**Chaetomium thermophilum Signal recognition particle 54 kDa protein (CTHT_0050420)**

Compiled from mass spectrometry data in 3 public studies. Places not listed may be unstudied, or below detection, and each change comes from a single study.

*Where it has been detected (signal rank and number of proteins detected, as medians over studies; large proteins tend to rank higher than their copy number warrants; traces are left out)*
mycelium: no. 950 of 3700 (1 study)
cultured cells: no. 1500 of 5000 (1 study)

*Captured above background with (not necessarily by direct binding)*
ribosome-pellet fraction of anti-FLAG pull-downs from Chaetomium thermophilum membranes | SND3-TwinStrep/CCDC47-FLAG pull-down vs wild-type control pull-down, both in the ribosome-pellet fraction | quantified only in SND3/CCDC47 pellet (n=4)